Membrane lipids of the hippocampus compared with the cerebral cortex in aged mice

Male and female C57BL/6N mice aged 92 weeks were perfused with saline to clear blood from the brain, and ten brain regions were dissected from each animal. Lipids were extracted from small tissue pieces with methanol and methyl tert-butyl ether and measured by reversed-phase liquid chromatography–mass spectrometry in negative ion mode. Here the hippocampus is compared with the cerebral cortex from the same animals.

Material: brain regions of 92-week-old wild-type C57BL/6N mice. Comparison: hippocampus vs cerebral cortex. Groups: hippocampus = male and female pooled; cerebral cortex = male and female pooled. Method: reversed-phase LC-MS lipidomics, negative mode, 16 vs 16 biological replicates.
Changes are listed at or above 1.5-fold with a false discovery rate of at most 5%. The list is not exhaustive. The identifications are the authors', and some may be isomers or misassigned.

Of 300 compounds compared, 7 were higher and 10 lower in “hippocampus” than in “cerebral cortex”.

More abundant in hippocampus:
metabolite	fold	q
PI 16:0_18:1	2.3×	0.002
PS 16:0_20:4	2.2×	7e-08
GM3 36:1;O2	2.1×	3e-05
PE 20:4_22:4	1.8×	2e-05
PC O-34:2	1.7×	0.0007
Cer 34:1;O2	1.6×	0.008
FA 18:0	1.5×	0.02

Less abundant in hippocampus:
molecule	fold	q
PI 17:0_22:6	18×	0.006
PI O-16:0_22:6	2.8×	0.0003
PE 14:0_22:6	2.5×	3e-07
SM 42:3;O2	2.4×	0.001
PI 18:0_22:6	1.8×	0.0002
FA 24:2	1.7×	0.01
PG 18:0_22:6	1.7×	0.01
PI 16:0_22:6	1.7×	0.0002
PG 18:0_18:1	1.6×	0.0002
FA 22:2	1.6×	0.005

Several phospholipids that carry docosahexaenoic acid (22:6), including PI 16:0_22:6, PI 18:0_22:6, PE 14:0_22:6 and PG 18:0_22:6, are lower in hippocampus than in cortex. The ganglioside GM3 36:1 and the arachidonate-containing PS 16:0_20:4 are among the species that are higher in hippocampus. Most differences are within about threefold.